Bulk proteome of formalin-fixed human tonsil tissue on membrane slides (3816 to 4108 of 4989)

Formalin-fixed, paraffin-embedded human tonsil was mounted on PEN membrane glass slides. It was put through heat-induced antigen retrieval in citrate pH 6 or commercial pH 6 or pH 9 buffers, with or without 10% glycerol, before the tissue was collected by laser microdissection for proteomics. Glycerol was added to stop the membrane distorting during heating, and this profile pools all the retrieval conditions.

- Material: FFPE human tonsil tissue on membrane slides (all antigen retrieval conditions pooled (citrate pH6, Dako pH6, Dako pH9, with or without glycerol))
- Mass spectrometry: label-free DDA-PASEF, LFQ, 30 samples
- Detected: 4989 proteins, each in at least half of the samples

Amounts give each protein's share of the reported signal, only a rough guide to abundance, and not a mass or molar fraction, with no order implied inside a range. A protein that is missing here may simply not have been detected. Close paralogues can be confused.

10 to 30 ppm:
- AAAS Aladin
- ABCC1 Multidrug resistance-associated protein 1
- ACOT13 Acyl-coenzyme A thioesterase 13
- ACSS2 Acetyl-coenzyme A synthetase, cytoplasmic
- ACTN3 Alpha-actinin-3
- AKAP9 A-kinase anchor protein 9
- AKNA Microtubule organization protein AKNA
- AKR1B10 Aldo-keto reductase family 1 member B10
- AKT2 RAC-beta serine/threonine-protein kinase
- ALCAM CD166 antigen
- ALG9 Alpha-1,2-mannosyltransferase ALG9
- AMDHD2 N-acetylglucosamine-6-phosphate deacetylase
- ANAPC4 Anaphase-promoting complex subunit 4
- ANK3 Ankyrin-3
- AP2S1 AP-2 complex subunit sigma
- AP3M1 AP-3 complex subunit mu-1
- APOBEC3G DNA dC->dU-editing enzyme APOBEC-3G
- ARHGAP26 Rho GTPase-activating protein 26
- ARMC8 Armadillo repeat-containing protein 8
- ASCC2 Activating signal cointegrator 1 complex subunit 2
- ATAD1 Outer mitochondrial transmembrane helix translocase
- ATE1 Arginyl-tRNA--protein transferase 1
- ATP6V1F V-type proton ATPase subunit F
- BAG5 BAG family molecular chaperone regulator 5
- BCKDHB 2-oxoisovalerate dehydrogenase subunit beta, mitochondrial
- BIRC6 Dual E2 ubiquitin-conjugating enzyme/E3 ubiquitin-protein ligase BIRC6
- BLOC1S5 Biogenesis of lysosome-related organelles complex 1 subunit 5
- BMP2K BMP-2-inducible protein kinase
- BNIP1 Vesicle transport protein SEC20
- BOD1L1 Biorientation of chromosomes in cell division protein 1-like 1
- BRAF/RAF1 Serine/threonine-protein kinase B-raf
- BUD23 18S rRNA (guanine-N(7))-methyltransferase
- BUD31 Protein BUD31 homolog
- C17orf75 Protein Njmu-R1
- C6orf132 Uncharacterized protein C6orf132
- C8orf33 UPF0488 protein C8orf33
- CALCOCO2 Calcium-binding and coiled-coil domain-containing protein 2
- CASK Peripheral plasma membrane protein CASK
- CASP10 Caspase-10
- CASP2 Caspase-2
- CBR3 Carbonyl reductase [NADPH] 3
- CC2D1B Coiled-coil and C2 domain-containing protein 1B
- CCDC97 Coiled-coil domain-containing protein 97
- CCNK Cyclin-K
- CD3G T-cell surface glycoprotein CD3 gamma chain
- CD4 T-cell surface glycoprotein CD4
- CD55 Complement decay-accelerating factor
- CD84 SLAM family member 5
- CDIPT CDP-diacylglycerol--inositol 3-phosphatidyltransferase
- CDK6 Cyclin-dependent kinase 6
- CEBPZ CCAAT/enhancer-binding protein zeta
- CETN2/CETN1 Centrin-2
- CFHR1 Complement factor H-related protein 1
- CHID1 Chitinase domain-containing protein 1
- CHMP1A Charged multivesicular body protein 1a
- CHMP7 Charged multivesicular body protein 7
- CIAO2B Cytosolic iron-sulfur assembly component 2B
- CLIP2 CAP-Gly domain-containing linker protein 2
- CLPB Mitochondrial disaggregase
- CLPTM1L Lipid scramblase CLPTM1L
- CLUH Clustered mitochondria protein homolog
- CMTR1 Cap-specific mRNA (nucleoside-2'-O-)-methyltransferase 1
- CNOT10 CCR4-NOT transcription complex subunit 10
- COLEC12 Collectin-12
- CRYM Ketimine reductase mu-crystallin
- CTDSPL2 CTD small phosphatase-like protein 2
- CUTA Protein CutA
- CUX1 Homeobox protein cut-like 1
- CWC22 Pre-mRNA-splicing factor CWC22 homolog
- CYBC1 Cytochrome b-245 chaperone 1
- DAPP1 Dual adapter for phosphotyrosine and 3-phosphotyrosine and 3-phosphoinositide
- DCTD Deoxycytidylate deaminase
- DCTN3 Dynactin subunit 3
- DDB2 DNA damage-binding protein 2
- DDX47 Probable ATP-dependent RNA helicase DDX47
- DDX50 ATP-dependent RNA helicase DDX50
- DENND3 DENN domain-containing protein 3
- DHODH Dihydroorotate dehydrogenase (quinone), mitochondrial
- DHX16 Pre-mRNA-splicing factor ATP-dependent RNA helicase DHX16
- DHX36 ATP-dependent DNA/RNA helicase DHX36
- DIDO1 Death-inducer obliterator 1
- DIS3L2 DIS3-like exonuclease 2
- DPT Dermatopontin
- DTX3L E3 ubiquitin-protein ligase DTX3L
- DUS3L tRNA-dihydrouridine(47) synthase [NAD(P)(+)]-like
- ECE1 Endothelin-converting enzyme 1
- EHMT1 Histone-lysine N-methyltransferase EHMT1
- ELMOD2 ELMO domain-containing protein 2
- ELOA Elongin-A
- ELP1 Elongator complex protein 1
- ENAH Protein enabled homolog
- ENPP4 Bis(5'-adenosyl)-triphosphatase ENPP4
- EPHA2 Ephrin type-A receptor 2
- ERGIC2 Endoplasmic reticulum-Golgi intermediate compartment protein 2
- ESRP1 Epithelial splicing regulatory protein 1
- EXOC5 Exocyst complex component 5
- EXOSC5 Exosome complex component RRP46
- FABP6 Gastrotropin
- FBXO2 F-box only protein 2
- FBXO22 F-box only protein 22
- FBXO7 F-box only protein 7
- FCGBP IgGFc-binding protein
- FCHSD1 F-BAR and double SH3 domains protein 1
- FCRL3 Fc receptor-like protein 3
- FCRLA Fc receptor-like A
- FGL2 Fibroleukin
- FHIP2A FHF complex subunit HOOK interacting protein 2A
- FHOD1 FH1/FH2 domain-containing protein 1
- FNBP4 Formin-binding protein 4
- FOLR2 Folate receptor beta
- FRMD8 FERM domain-containing protein 8
- GALK2 N-acetylgalactosamine kinase
- GALNT2 Polypeptide N-acetylgalactosaminyltransferase 2
- GAN Gigaxonin
- GCC2 GRIP and coiled-coil domain-containing protein 2
- GDAP1 Ganglioside-induced differentiation-associated protein 1
- GGA1 ADP-ribosylation factor-binding protein GGA1
- GGACT Gamma-glutamylaminecyclotransferase
- GLB1 Beta-galactosidase
- GNG5 Guanine nucleotide-binding protein G(I)/G(S)/G(O) subunit gamma-5
- GSK3B Glycogen synthase kinase-3 beta
- GTF2E2 Transcription initiation factor IIE subunit beta
- HABP2 Factor VII-activating protease
- HDAC7 Histone deacetylase 7
- HDDC2 5'-deoxynucleotidase HDDC2
- HK3 Hexokinase-3
- IFT27 Intraflagellar transport protein 27 homolog
- IL36G Interleukin-36 gamma
- IMPDH1 Inosine-5'-monophosphate dehydrogenase 1
- INCENP Inner centromere protein
- INPP1 Inositol polyphosphate 1-phosphatase
- IRF6 Interferon regulatory factor 6
- ITPRIP Inositol 1,4,5-trisphosphate receptor-interacting protein
- JAK2 Tyrosine-protein kinase JAK2
- KIF13B Kinesin-like protein KIF13B
- KIFC1 Kinesin-like protein KIFC1
- LAIR1 Leukocyte-associated immunoglobulin-like receptor 1
- LRSAM1 E3 ubiquitin-protein ligase LRSAM1
- LTV1 Protein LTV1 homolog
- LUC7L Putative RNA-binding protein Luc7-like 1
- LYPLAL1 Lysophospholipase-like protein 1
- MCU Calcium uniporter protein, mitochondrial
- MECR Enoyl-[acyl-carrier-protein] reductase, mitochondrial
- METTL1 tRNA (guanine-N(7)-)-methyltransferase
- MICAL3 [F-actin]-monooxygenase MICAL3
- MICU1 Calcium uptake protein 1, mitochondrial
- MIX23 Protein MIX23
- MON2 Protein MON2 homolog
- MPEG1 Macrophage-expressed gene 1 protein
- MPHOSPH10 U3 small nucleolar ribonucleoprotein protein MPP10
- MPP1 55 kDa erythrocyte membrane protein
- MRC2 C-type mannose receptor 2
- MRPL14 Large ribosomal subunit protein uL14m
- MRPL15 Large ribosomal subunit protein uL15m
- MRPL22 Large ribosomal subunit protein uL22m
- MRPL3 Large ribosomal subunit protein uL3m
- MRPL53 Large ribosomal subunit protein mL53
- MRPS25 Small ribosomal subunit protein mS25
- MRPS26 Small ribosomal subunit protein mS26
- MSLN Mesothelin
- MVD Diphosphomevalonate decarboxylase
- NAXD ATP-dependent (S)-NAD(P)H-hydrate dehydratase
- NBEAL2 Neurobeachin-like protein 2
- NCK2 Cytoplasmic protein NCK2
- NDC80 Kinetochore protein NDC80 homolog
- NDUFA11 NADH dehydrogenase [ubiquinone] 1 alpha subcomplex subunit 11
- NDUFA3 NADH dehydrogenase [ubiquinone] 1 alpha subcomplex subunit 3
- NECTIN1 Nectin-1
- NEK7 Serine/threonine-protein kinase Nek7
- NFIC Nuclear factor 1 C-type
- NIPBL Nipped-B-like protein
- NLE1 Notchless protein homolog 1
- NOL7 U3 small nucleolar RNA-associated protein NOL7
- NOP10 H/ACA ribonucleoprotein complex subunit 3
- NOP16 Nucleolar protein 16
- NQO1 NAD(P)H dehydrogenase [quinone] 1
- NSUN5 28S rRNA (cytosine-C(5))-methyltransferase
- NUBPL Iron-sulfur cluster transfer protein NUBPL
- NUP188 Nucleoporin NUP188
- NVL Nuclear valosin-containing protein-like
- OPLAH 5-oxoprolinase
- ORAI1 Calcium release-activated calcium channel protein 1
- OSBPL10 Oxysterol-binding protein-related protein 10
- P3H1 Prolyl 3-hydroxylase 1
- PARP9 Protein mono-ADP-ribosyltransferase PARP9
- PBRM1 Protein polybromo-1
- PBX2 Pre-B-cell leukemia transcription factor 2
- PCF11 Pre-mRNA cleavage complex 2 protein Pcf11
- PEX19 Peroxisomal biogenesis factor 19
- PGM5 Phosphoglucomutase-like protein 5
- PIGT GPI-anchor transamidase component PIGT
- PLD2 Phospholipase D2
- PLEKHG1 Pleckstrin homology domain-containing family G member 1
- POP1 Ribonucleases P/MRP protein subunit POP1
- PPIL2 RING-type E3 ubiquitin-protein ligase PPIL2
- PPIL4 Peptidyl-prolyl cis-trans isomerase-like 4
- PPP1R12B Protein phosphatase 1 regulatory subunit 12B
- PPP2R1B Serine/threonine-protein phosphatase 2A 65 kDa regulatory subunit A beta isoform
- PPP2R5C Serine/threonine-protein phosphatase 2A 56 kDa regulatory subunit gamma isoform
- PPP2R5D Serine/threonine-protein phosphatase 2A 56 kDa regulatory subunit delta isoform
- PRCC Proline-rich protein PRCC
- PTGFRN Prostaglandin F2 receptor negative regulator
- PTPN2 Tyrosine-protein phosphatase non-receptor type 2
- PUM3 Pumilio homolog 3
- PXN Paxillin
- RAB30 Ras-related protein Rab-30
- RASA3 Ras GTPase-activating protein 3
- RBM12B RNA-binding protein 12B
- RBM28 RNA-binding protein 28
- RBMS1/RBMS2/RBMS3 RNA-binding motif, single-stranded-interacting protein 1
- RCC1L RCC1-like G exchanging factor-like protein
- RETREG2 Reticulophagy regulator 2
- RETSAT All-trans-retinol 13,14-reductase
- RFC1 Replication factor C subunit 1
- RIOX2 Ribosomal oxygenase 2
- RIPK1 Receptor-interacting serine/threonine-protein kinase 1
- RIPK2 Receptor-interacting serine/threonine-protein kinase 2
- RPRD1A Regulation of nuclear pre-mRNA domain-containing protein 1A
- RPTOR Regulatory-associated protein of mTOR
- RRAGA/RRAGB Ras-related GTP-binding protein A
- RSL24D1 Probable ribosome biogenesis protein RLP24
- RTF2 Replication termination factor 2
- RUSF1 RUS family member 1
- SBNO1 Protein strawberry notch homolog 1
- SCAF1 Splicing factor, arginine/serine-rich 19
- SCCPDH Saccharopine dehydrogenase-like oxidoreductase
- SCLY Selenocysteine lyase
- SCPEP1 Retinoid-inducible serine carboxypeptidase
- SDE2 Splicing regulator SDE2
- SERPINE2 Glia-derived nexin
- SH3PXD2B SH3 and PX domain-containing protein 2B
- SIRT2 NAD-dependent protein deacetylase sirtuin-2
- SLC12A2 Solute carrier family 12 member 2
- SLC16A3 Monocarboxylate transporter 4
- SLC1A4 Neutral amino acid transporter A
- SLC27A1 Long-chain fatty acid transport protein 1
- SLC33A1 Acetyl-coenzyme A transporter 1
- SLC44A1 Choline transporter-like protein 1
- SMAP1 Stromal membrane-associated protein 1
- SMC6 Structural maintenance of chromosomes protein 6
- SMNDC1 Survival of motor neuron-related-splicing factor 30
- SMYD5 Protein-lysine N-trimethyltransferase SMYD5
- SNCA Alpha-synuclein
- SNRNP27 U4/U6.U5 small nuclear ribonucleoprotein 27 kDa protein
- SORBS3 Vinexin
- SRGAP2/SRGAP2B SLIT-ROBO Rho GTPase-activating protein 2
- STRIP1 Striatin-interacting protein 1
- STX18 Syntaxin-18
- TAP2 Antigen peptide transporter 2
- TAPBPL Tapasin-related protein
- TBC1D1 TBC1 domain family member 1
- TBC1D2 TBC1 domain family member 2A
- TBC1D23 TBC1 domain family member 23
- TBC1D4 TBC1 domain family member 4
- TBCD Tubulin-specific chaperone D
- TBXAS1 Thromboxane-A synthase
- TCF25 Ribosome quality control complex subunit TCF25
- TCF3 Transcription factor E2-alpha
- TELO2 Telomere length regulation protein TEL2 homolog
- THOC1 THO complex subunit 1
- TIMMDC1 Complex I assembly factor TIMMDC1, mitochondrial
- TMEM33 Transmembrane protein 33
- TMX2 Thioredoxin-related transmembrane protein 2
- TNIP1 TNFAIP3-interacting protein 1
- TOR1AIP2 Torsin-1A-interacting protein 2
- TOR1B Torsin-1B
- TP53I11 Tumor protein p53-inducible protein 11
- TRADD Tumor necrosis factor receptor type 1-associated DEATH domain protein
- TRAM1 Translocating chain-associated membrane protein 1
- TRIM26 Tripartite motif-containing protein 26
- TRIM33 E3 ubiquitin-protein ligase TRIM33
- TRMT1L tRNA (guanine(27)-N(2))-dimethyltransferase
- TRMT6 tRNA (adenine(58)-N(1))-methyltransferase non-catalytic subunit TRM6
- TRMT61A tRNA (adenine(58)-N(1))-methyltransferase catalytic subunit TRMT61A
- UAP1L1 UDP-N-acetylhexosamine pyrophosphorylase-like protein 1
- UBL4A Ubiquitin-like protein 4A
- UHRF2 E3 ubiquitin-protein ligase UHRF2
- UNK RING finger protein unkempt homolog
- UPK3BL1/UPK3BL2 Uroplakin-3b-like protein 1
- URB2 Unhealthy ribosome biogenesis protein 2 homolog
- USF1 Upstream stimulatory factor 1
- USP11 Ubiquitin carboxyl-terminal hydrolase 11
- VPS35L VPS35 endosomal protein-sorting factor-like
- VRK2 Serine/threonine-protein kinase VRK2
- WAC WW domain-containing adapter protein with coiled-coil
- WDR13 WD repeat-containing protein 13
- WDR26 WD repeat-containing protein 26
- WDR70 WD repeat-containing protein 70
- WDR77 Methylosome protein WDR77
- WDR81 WD repeat-containing protein 81
- WRNIP1 ATPase WRNIP1
- YIF1A Protein YIF1A
- YIPF5 Protein YIPF5